== Arsenite methyltransferase (AS3MT), Homo sapiens ==

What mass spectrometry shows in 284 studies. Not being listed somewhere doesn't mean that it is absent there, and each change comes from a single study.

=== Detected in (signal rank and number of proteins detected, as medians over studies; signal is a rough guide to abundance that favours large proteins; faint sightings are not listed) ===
adrenal gland; no. 550 of 6300 (3 studies, 470 to 1400)
Hep3B2.1-7 cells; no. 920 of 6600 (1 study)
SNU-423 cells; no. 1100 of 6600 (1 study)
BEAS-2B cells; no. 470 of 970 (1 study)
MAST109 cells; no. 1600 of 8700 (1 study)
KCNR cells; no. 1700 of 8700 (1 study)
Mast97 cells; no. 1700 of 8700 (1 study)
adrenal medulla; no. 980 of 2400 (1 study)
liver spheroids; no. 1600 of 5900 (1 study)
HCC1937 cells; no. 1400 of 4100 (1 study)
embryoid bodies; no. 1900 of 7200 (1 study)
pancreatic duct-like organoids; no. 1400 of 4200 (1 study)
Huh7 cells (Homo sapiens with MERS coronavirus); no. 1900 of 6900 (1 study)
embryonic stem cells; no. 2000 of 8100 (4 studies, 1100 to 4000)
telencephalic organoids; no. 1700 of 5900 (1 study)
SH-SY5Y cells; no. 2100 of 7500 (13 studies, middle half 1600 to 2600)
HEK293A cells; no. 1600 of 4400 (1 study)
CaOV3 cells; no. 1800 of 5000 (1 study)
iPSC-derived neuronal cells; no. 2300 of 7600 (1 study)
heart left ventricle; no. 2200 of 6800 (2 studies, 1600 to 2900)
Ewing sarcoma xenograft tumors (Homo sapiens with Mus musculus); no. 2000 of 5600 (1 study)
SK-N-BE(2) cells; no. 2200 of 6600 (2 studies, 2100 to 2300)
teratoma; no. 1600 of 3400 (1 study)
medulloblastoma; no. 2400 of 7200 (1 study)
NCI-H292 cells; no. 2200 of 6000 (1 study)
CHME3 cells; no. 1800 of 3800 (1 study)
HAP1 cells; no. 2400 of 7100 (11 studies, middle half 1900 to 3100)
VCaP cells; no. 2300 of 6300 (2 studies, 1300 to 3300)
PNT1A cells; no. 2100 of 5300 (1 study)
myotubes; no. 2100 of 4800 (1 study)
hepatocytes; no. 1800 of 3500 (7 studies, 1500 to 2100)
left ventricle myocardium; no. 1600 of 2800 (1 study)
retinal pigment epithelium; no. 2600 of 7100 (1 study)
293T cells (Homo sapiens with Severe acute respiratory syndrome coronavirus 2); no. 2600 of 7600 (1 study)
Huh7 cells; no. 2700 of 7900 (6 studies, 1400 to 3400)
293T cells; no. 2600 of 7600 (1 study)
anterior lens capsule; no. 2300 of 5500 (1 study)
Huh7 cells (Homo sapiens with Severe acute respiratory syndrome coronavirus 2); no. 2700 of 7600 (1 study)
MEL202 R625G-DEG cells; no. 2700 of 7900 (1 study)
left atrium; no. 2300 of 5300 (1 study)
neuroblastoma cells; no. 1900 of 3800 (1 study)
neural stem cells; no. 2900 of 8400 (2 studies, 1800 to 3900)
Huh-7 Lunet cells; no. 1600 of 2700 (1 study)
A2780 cells; no. 2500 of 6100 (2 studies, 2500 to 2600)
iPSC-derived astrocytes (Homo sapiens with JC polyomavirus); no. 2900 of 7600 (1 study)
liver; no. 2300 of 4800 (16 studies, middle half 1900 to 2800)
IMR-90 cells; no. 2900 of 7500 (1 study)
COR-L24 cells; no. 3100 of 8500 (1 study)
SK-N-BE(2) cells (Homo sapiens with Human alphaherpesvirus 3); no. 2500 of 5600 (1 study)
foreskin fibroblasts; no. 2800 of 7200 (1 study)
neural progenitor cells; no. 2900 of 7300 (3 studies, 2400 to 3500)
dorsolateral prefrontal cortex; no. 1800 of 2800 (1 study)
pancreatic islets; no. 2300 of 4700 (1 study)
hepatocyte spheroids; no. 2000 of 3400 (2 studies, 1800 to 2200)
right atrium; no. 2500 of 5200 (2 studies, 2200 to 2700)
Huh7 cells (Homo sapiens with SARS coronavirus); no. 2700 of 6500 (1 study)
T47D cells; no. 2400 of 4800 (5 studies, 840 to 4600)
MIA PaCa-2 cells; no. 2700 of 6100 (3 studies, 2400 to 4000)
Ishikawa cells; no. 2600 of 5400 (2 studies, 2200 to 2900)
left ventricle; no. 2800 of 6200 (3 studies, 2100 to 2900)
iPSC-derived cardiac cells; no. 2900 of 6800 (1 study)
QBI-293 cells; no. 3000 of 7000 (1 study)
HEK293 cells; no. 3100 of 7100 (24 studies, middle half 2500 to 3900)
22Rv1 cells; no. 3100 of 7300 (1 study)
GSC456 glioblastoma stem cells; no. 3000 of 7000 (1 study)
kidney tubulointerstitium; no. 3000 of 6800 (1 study)
stem cell-derived cerebral organoids; no. 2700 of 5600 (1 study)
induced pluripotent stem cells; no. 3300 of 7700 (12 studies, middle half 2600 to 4400)
heart; no. 2500 of 4200 (1 study)
lentoid bodies; no. 3600 of 8700 (1 study)
KARPAS-45 cells; no. 2300 of 3400 (1 study)
granulosa cells; no. 2800 of 5200 (2 studies, 2600 to 3000)
double-positive cells; no. 3000 of 5800 (1 study)
MOLT-4 cells; no. 3100 of 6100 (1 study)
HMC3 cells; no. 3600 of 8200 (1 study)
iPSC-derived midbrain progenitor cells; no. 3200 of 6700 (1 study)
brain organoids (Homo sapiens with Oropouche virus); no. 2900 of 5200 (1 study)
TIG-3 cells; no. 3300 of 6700 (1 study)
T-ALL cells; no. 3500 of 7500 (1 study)
myocardium; no. 3100 of 6000 (1 study)
HEK293T cells; no. 3200 of 6300 (22 studies, middle half 2500 to 4000)
D283 Med cells; no. 4000 of 9600 (1 study)
primary hepatocytes; no. 3000 of 5400 (2 studies, 2800 to 3200)
kidney tubular epithelial cells; no. 3900 of 9200 (1 study)
iPSC-derived neural cells; no. 3700 of 8300 (1 study)
NT2-D1 cells; no. 2800 of 4800 (1 study)
stem cell-derived cardiomyocyte aggregates; no. 2600 of 4000 (1 study)
HFFF2 cells; no. 3400 of 6700 (1 study)
NIH:OVCAR-3 cells; no. 2900 of 4900 (1 study)
HEK293T cells (Homo sapiens with Severe acute respiratory syndrome coronavirus 2); no. 3000 of 5200 (1 study)
H9 embryonic stem cells; no. 2800 of 4600 (1 study)
interventricular septum; no. 3100 of 5400 (1 study)
iPSC-derived myoblasts; no. 3100 of 5700 (1 study)
iPSC-derived cardiomyocytes; no. 3200 of 6100 (4 studies, 1600 to 4100)
C-28/I2 cells; no. 2600 of 3800 (1 study)
metastatic pancreatic ductal adenocarcinoma tumor; no. 3500 of 7000 (1 study)
Panc-1 cells; no. 3500 of 6800 (4 studies, 3000 to 4600)
induced neurons; no. 3700 of 7600 (3 studies, 3600 to 4100)
glioma stem cells; no. 3900 of 8500 (2 studies, 3500 to 4400)
cerebral organoids; no. 3600 of 6800 (3 studies, 2800 to 3700)
NALM-6 cells; no. 3900 of 8100 (1 study)
ARPE-19 cells; no. 4000 of 8300 (1 study)
NB1 cells; no. 4100 of 8300 (2 studies, 3400 to 4700)
midbrain organoids; no. 3500 of 6300 (1 study)
NCI-H1568 cells; no. 3800 of 7200 (1 study)
neurons; no. 3500 of 5800 (1 study)
renal proximal tubular epithelial cells (Homo sapiens with BK polyomavirus); no. 4000 of 7500 (1 study)
kidney cortex; no. 3600 of 6200 (1 study)
prostate cancer organoids; no. 3900 of 7100 (1 study)
renal proximal tubular epithelial cells; no. 4000 of 7500 (1 study)
A549 cells; no. 4000 of 7300 (9 studies, middle half 3600 to 4500)
HFFF-TERT fibroblasts (Homo sapiens with Human betaherpesvirus 5); no. 4100 of 7800 (1 study)
HepG2 cells; no. 4300 of 8000 (10 studies, middle half 2900 to 4800)
A549-ACE2 cells (Homo sapiens with Severe acute respiratory syndrome coronavirus 2); no. 3500 of 5200 (1 study)
HFFF2 cells (Homo sapiens with Human betaherpesvirus 5); no. 4000 of 6800 (1 study)
A549-ACE2 cells; no. 3500 of 5100 (1 study)
lung; no. 4800 of 9800 (2 studies, 3800 to 5800)
MCF7 and T47D cells; no. 4300 of 7400 (1 study)
LX-2 cells; no. 4300 of 7300 (2 studies)
BT-474 cells; no. 4300 of 7300 (2 studies, 3300 to 5200)
iPSC-derived retinal pigment epithelium; no. 4400 of 7600 (1 study)
cortical organoids; no. 4000 of 6100 (1 study)
cardiac organoids; no. 4200 of 6600 (1 study)
trophectoderm-like cells; no. 4800 of 8600 (1 study)
prostate cancer cells; no. 5100 of 9600 (1 study)
Caco-2 cells; no. 4500 of 7400 (1 study)
1321N1 cells; no. 5500 of 11000 (1 study)
A549 cells (Homo sapiens with Influenza A virus); no. 5000 of 8800 (2 studies, 4900 to 5100)
breast tumor; no. 4400 of 6700 (1 study)
Caco-2 cells (Homo sapiens with Severe acute respiratory syndrome coronavirus 2); no. 4700 of 7400 (1 study)
mammary xenograft tumor (Homo sapiens with Mus musculus); no. 5000 of 8100 (1 study)
mesangial cells; no. 4600 of 6800 (1 study)
HEK293 Flp-In cells; no. 5100 of 8400 (1 study)
PC-3 cells; no. 5100 of 8300 (2 studies, 4900 to 5200)
ovarian tumor; no. 4600 of 6800 (2 studies, 4400 to 4900)
NCI-H1975 cells; no. 5000 of 7900 (1 study)
urothelial cells (Homo sapiens with BK polyomavirus); no. 4900 of 7500 (1 study)
urothelial cells; no. 4900 of 7500 (1 study)
articular chondrocytes; no. 4800 of 7200 (1 study)
KYSE-270 cells; no. 5200 of 8300 (1 study)
HFFF-TERT fibroblasts; no. 4900 of 7000 (1 study)
prefrontal cortex; no. 5400 of 8500 (1 study)
colorectal tumor; no. 5800 of 10000 (1 study)
HFFF-TERT fibroblasts (Homo sapiens with Vaccinia virus); no. 5000 of 7200 (1 study)
NCI-H660 cells; no. 5700 of 9500 (1 study)
U-87 MG cells; no. 5200 of 7900 (2 studies, 5100 to 5400)
iPSC-derived dopaminergic neurons; no. 5500 of 8800 (1 study)
MCF-7 cells; no. 5100 of 7400 (1 study)
Flp-In 293 cells; no. 5200 of 7700 (1 study)
cancer cell lines; no. 5100 of 7300 (1 study)
Merkel cell carcinoma xenograft tumor (Homo sapiens with Mus musculus); no. 6400 of 11000 (1 study)
HCT116 cells; no. 7400 of 11000 (1 study)

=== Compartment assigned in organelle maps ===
cytosol; HEK293 cells, iNeurons

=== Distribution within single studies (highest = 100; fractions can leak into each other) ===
autonomic ganglia cancer cell lines 100, bone cancer cell lines 63, prostate cancer cell lines 46, liver cancer cell lines 30, down to biliary tract cancer cell lines 5
HCC1569 cells 100, HCC1187 cells 83, HCC1937 cells 45, BT-549 cells 31, down to LCC2 cells 18
T47D cells 100, MDA-MB-157 cells 65, HCC38 cells 48, CAL-51 cells 40, down to HCC1419 cells 15
HCC2157 cells 100, HCC1937 cells 75, HCC1599 cells 55, BT-549 cells 45, down to SUM185PE cells 28
hepatocytes 100
LC4-1 cells 100, P30-OHKUBO cells 92, COG-LL-402h cells 87, REH cells 81, down to Jurkat cells 10
COR-L24 cells 100, KYSE-270 cells 22, TT cells 5
RPE1 cells 100, HEK293T cells 66, U2OS cells 6, HCT116 cells 4
PLC/PRF/5 cells 100, Huh7 cells 12, Hep3B cells 9, HuH-6 cells 6, down to HLE cells 1
PANC-1 cells 100, MIA PaCa-2 cells 54
HEK293 cells 100, HepG2 cells 14, Jurkat cells 4, A549 cells 2, down to LNCaP cells 2
PLC/PRF/5 cells 100, Huh7 cells 12, Hep3B cells 10, Huh-6 cells 6, down to HLE cells 1
CaOV3 cells 100, A2780 cells 58, NIH:OVCAR-3 cells 51, KURAMOCHI cells 31, down to OVSAHO cells 22
fractions of neural stem cells: cytosol 100, whole 79, nucleus 18

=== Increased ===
22Rv1 prostate cancer cells vs benign RWPE-1 cells, both in MEM, in human 22Rv1 prostate cancer cells vs human RWPE-1 benign prostate epithelial cells: 2-fold (n=3)
EBV infection (2 days) vs uninfected, in primary B cells isolated from human peripheral blood and cultured: 5.8-fold (n=3)
EBV infection (4 days) vs uninfected, in primary B cells isolated from human peripheral blood and cultured: 15-fold (n=3)
EBV infection (7 days) vs uninfected, in primary B cells isolated from human peripheral blood and cultured: 22-fold (n=3)
EBV infection (14 days) vs uninfected, in primary B cells isolated from human peripheral blood and cultured: 28-fold (n=3)
EBV infection (28 days) vs uninfected, in primary B cells isolated from human peripheral blood and cultured: 41-fold (n=3)
COX6B1 knockout vs wild type, in human HEK293 cells: 2.1-fold (n=3)
ATP5F1B knockout vs wild type, in human HEK293 cells: 1.9-fold (n=3)
day 7 of neuronal induction vs undifferentiated iPSCs, in human iPSC-derived cells carrying doxycycline-inducible NGN2, cultured feeder-free: 1.5-fold (n=3)
iPSC 201B7 vs parental dermal fibroblasts, in human induced pluripotent stem cells 201B7 vs human dermal fibroblasts HDF1388 in culture: 3.6-fold (n=3)
differentiation day 2 (48 h) vs proliferating myoblasts (day -1), in immortalized human KM155C25 skeletal muscle satellite cells: 1.4-fold (n=3)
hepatocellular carcinoma vs intrahepatic cholangiocarcinoma on normal liver, in fresh-frozen tumour tissue from patients with liver or bile duct cancers: 5.3-fold (n=6)
cisplatin-resistant vs cisplatin-sensitive, in human MDA-MB-231 triple-negative breast cancer cells: 1.8-fold (n=3)
ONECUT2 induction with doxycycline vs uninduced, in human NCI-H510 small cell lung cancer cells with doxycycline-inducible ONECUT2: 2.6-fold (n=4)
8 days vs 0 min of differentiation, in human pluripotent stem cells differentiating into cerebral organoids: 1.4-fold (n=4)

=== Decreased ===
20 µM E2 vs untreated, in human BT474 breast cancer cells: 1.7-fold (n=4)
doxycycline-induced EWSR1-ERG knockdown vs untreated, in human CHLA-25 Ewing sarcoma cells with doxycycline-inducible EWSR1-ERG shRNA: 1.8-fold (n=3)
30 days of differentiation vs undifferentiated stem cells, in human neocortex-derived neuroepithelial stem cell cultures: 3.3-fold (n=3)
60 days of differentiation vs undifferentiated stem cells, in human neocortex-derived neuroepithelial stem cell cultures: 3.9-fold (n=3)
90 days of differentiation vs undifferentiated stem cells, in human neocortex-derived neuroepithelial stem cell cultures: 3-fold (n=3)
120 days of differentiation vs undifferentiated stem cells, in human neocortex-derived neuroepithelial stem cell cultures: 3.2-fold (n=2)
neoplastic parenchyma vs histologically healthy acinar parenchyma, in microdissected parenchymal regions of pancreas from pancreatic ductal adenocarcinoma patients: 5.2-fold (n=9)
E326K GCase overexpression vs empty vector, in human Flp-In T-REx HEK293 cells inducibly expressing V5-FLAG-tagged GCase or empty vector: 1.6-fold (n=2)
L444P GCase overexpression vs empty vector, in human Flp-In T-REx HEK293 cells inducibly expressing V5-FLAG-tagged GCase or empty vector: 2.1-fold (n=2)
hypoxia (1% O2, 1 week) vs normoxia (21% O2), in human HEK293 wild-type cells: 2.3-fold (n=3)
chronic heat stress 39 °C for 1 day vs 37 °C, wild type, in human HEK293T cells: 2.8-fold (n=3)
chronic heat stress 39 °C for 1 day vs 37 °C, Hsp90α knockout, in human HEK293T cells: 1.6-fold (n=3)
cPDS vs untreated, in human HEK293T cells: 2.2-fold (n=5)
Inflachromene (5 days) vs untreated, in proliferative early-passage human IMR90 lung fibroblasts: 4.3-fold (n=3)
serum starvation (0.01% FBS, 1 day) vs complete medium, in proliferative early-passage human IMR90 lung fibroblasts: 1.6-fold (n=3)
induced hepatocytes vs iPSCs, both control, in induced hepatocytes differentiated from human iPSCs in culture vs human induced pluripotent stem cells: 2.2-fold (n=5)
Ngn2-induced neurons (18 days) vs hiPSCs, in human hiPSC-derived Ngn2-induced neurons vs human hiPSCs: 2.1-fold (n=2)
day 4 of differentiation vs day 0 iPSCs, in human Ff-I01 iPSCs differentiated into hepatocyte-like cells in 2D culture: 2.5-fold (n=2)
day 7 of differentiation vs day 0 iPSCs, in human Ff-I01 iPSCs differentiated into hepatocyte-like cells in 2D culture: 3.9-fold (n=3)
day 9 of differentiation vs day 0 iPSCs, in human Ff-I01 iPSCs differentiated into hepatocyte-like cells in 2D culture: 3.9-fold (n=3)
day 11 of differentiation vs day 0 iPSCs, in human Ff-I01 iPSCs differentiated into hepatocyte-like cells in 2D culture: 5.4-fold (n=3); this study has 3 more such comparisons
erdafitinib-resistant vs parental, in human JMSU1 bladder cancer cells: 1.9-fold (n=3)
10 nM R1881 vs ethanol vehicle, in human LNCaP cells grown in charcoal-stripped serum medium: 2.2-fold (n=3)
IGF1 supplementation vs none, day 5 of differentiation, in primary human myotubes differentiated in culture from skeletal muscle myoblasts in serum-free medium: 1.7-fold (n=4)
doxycycline-induced CDS2 knockout vs DMSO vehicle, in human OMM2.5 uveal melanoma cells expressing Cas9 with a doxycycline-inducible CDS2 sgRNA: 1.6-fold (n=3)
doxycycline-induced EWSR1-FLI1 knockdown vs untreated, in human POE Ewing sarcoma cells with doxycycline-inducible EWSR1-FLI1 shRNA: 1.9-fold (n=3)
day 18 vs day 0 of neuronal induction, 2D culture, in human ReNcell neural stem cells differentiated into neurons: 1.4-fold (n=2)
rosiglitazone vs DMSO (8 days), in in vitro differentiated human SGBS adipocytes: 2.2-fold (n=3)
10 µM TBBPA vs DMSO (8 days), in in vitro differentiated human SGBS adipocytes: 2.2-fold (n=4)
10 µM TBBPS vs DMSO (8 days), in in vitro differentiated human SGBS adipocytes: 2.2-fold (n=4)
10 µM TCBPA vs DMSO (8 days), in in vitro differentiated human SGBS adipocytes: 1.8-fold (n=4)
10 µM TCBPS vs DMSO (8 days), in in vitro differentiated human SGBS adipocytes: 1.9-fold (n=4)
differentiated vs undifferentiated, wild type, in human SH-SY5Y neuroblastoma cells: 1.6-fold (n=3)
differentiation for 10 days vs undifferentiated, wild type, in human SH-SY5Y neuroblastoma cells: 2-fold (n=3)
hypoxia vs normoxia, both at pH 6.4, in human SW1222 colorectal cancer cells: 1.8-fold (n=3)
doxycycline-induced EWSR1-FLI1 knockdown vs untreated, in human TC-32 Ewing sarcoma cells with doxycycline-inducible EWSR1-FLI1 shRNA: 1.6-fold (n=3)
etoposide-resistant WERI-ETOR vs parental WERI-RB1, in human WERI-RB1 retinoblastoma cells: 2-fold (n=5)

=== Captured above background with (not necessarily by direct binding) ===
AFG3L2-His pull-down vs cells without His-tagged bait, in anti-His pull-downs from human HEK293T Flp-In T-REx cells after DSP cross-linking and digitonin lysis: 2.8-fold (n=4)
HA-tagged wild-type ClC-5 pull-down vs control pull-down, in anti-HA pull-downs from human renal proximal tubule epithelial cells with CLCN5 deleted: 3-fold (n=3)

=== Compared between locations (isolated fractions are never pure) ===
foreskin fibroblasts vs H9 embryonic stem cells, in Homo sapiens: 1.3-fold lower (n=3)
nuclear fraction vs cytoplasmic fraction, in Homo sapiens HEK293F cells: 3.5-fold lower (n=4)
microsomes vs cell lysate, in human HEK293T cells expressing cleavable epitope-tagged REEP5: 1.4-fold lower (n=3)
hepatic stellate cells vs hepatocytes, in Homo sapiens: quantified only in Hepatocytes (n=3)
HepG2 cells vs PH5CH hepatocytes, in Homo sapiens: 3.9-fold higher (n=3)
Huh-7 Lunet hepatoma cells vs HEK293 cells, in Homo sapiens: 2.4-fold higher (n=4)
KURAMOCHI vs CAOV3 cells, in Homo sapiens: 3.3-fold lower (n=6)
liver sinusoidal endothelial cells vs hepatocytes, in Homo sapiens: quantified only in Hepatocytes (n=3)
nucleus vs whole cell input, in human neural stem cells: 3.6-fold lower (n=4)
nucleus vs cytosol, in human neural stem cells: 5.3-fold lower (n=4)
hSYN1::dTomato+ neurons vs SOX2::EGFP+ progenitors at day 40, in Homo sapiens: 1.9-fold lower (n=3)
hSYN1::dTomato+ neurons vs SOX2::EGFP+ progenitors at day 60, in Homo sapiens: 1.7-fold lower (n=3)
hSYN1::dTomato+ neurons vs SOX2::EGFP+ progenitors at day 90, in Homo sapiens: 1.8-fold lower (n=3)
hSYN1::dTomato+ neurons vs SOX2::EGFP+ progenitors at day 120, in Homo sapiens: 1.7-fold lower (n=3)